Phosphatidylcholine species in human foreskin fibroblasts 72 hours after HCMV infection

Confluent, serum-starved human foreskin fibroblasts were infected with human cytomegalovirus (HCMV) strain TB40/E and harvested at 72 hours post-infection. HCMV is a herpesvirus that reprograms host metabolism, including fatty acid synthesis and elongation. The lipids measured are the host cell's own phosphatidylcholines (PCs), named by total tail carbons and double bonds.

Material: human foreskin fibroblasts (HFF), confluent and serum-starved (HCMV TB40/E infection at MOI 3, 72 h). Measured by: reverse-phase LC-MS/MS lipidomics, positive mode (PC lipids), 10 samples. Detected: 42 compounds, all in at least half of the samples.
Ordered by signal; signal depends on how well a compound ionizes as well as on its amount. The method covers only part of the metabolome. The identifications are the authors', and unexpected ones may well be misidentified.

PC 34:1; PC 32:1; PC 36:2; PC 34:2; PC 36:1; PC 30:0; PC 32:0; PC 36:4; PC 36:3; PC 38:5; PC 32:2; PC 38:4; PC 38:3.
PC 38:6; PC 34:3; PC 40:7; PC 36:5; PC 40:5; PC 34:0; PC 40:4; PC 40:3; PC 38:1; PC 34:4; PC 40:2; PC 42:2; PC 44:2.
PC 42:4; PC 42:6; PC 44:1; PC 42:1; PC 42:3; PC 42:5; PC 46:2; PC 28:1; PC 46:5; PC 44:5; PC 44:6; PC 46:4; PC 46:3.
PC 48:5; PC 48:6; PC 48:4.

The most intense species are ordinary PCs such as PC 34:1, PC 32:1 and PC 36:2. Very long chain species such as PC 46:2, PC 44:1 and PC 48:4 to 48:6 are detected at low levels; these require a fatty acid of 22 or more carbons in one tail. Each culture was extracted as duplicate wells, so there are fewer independent samples than replicates.